TG 54:12

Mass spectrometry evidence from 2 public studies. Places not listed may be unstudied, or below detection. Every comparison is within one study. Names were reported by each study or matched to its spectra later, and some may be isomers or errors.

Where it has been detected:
skeletal muscle (Danio rerio)	1 study
BT-549 cells (Homo sapiens)	1 study

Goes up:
eleostearic acid (25 µM, 8 h) vs vehicle, both with non-targeting siRNA — human BT-549 breast cancer cells — 9.2x (n=3)
eleostearic acid (25 µM, 8 h) vs vehicle, both with ACSL1 siRNA — human BT-549 breast cancer cells — 3.4x (n=3)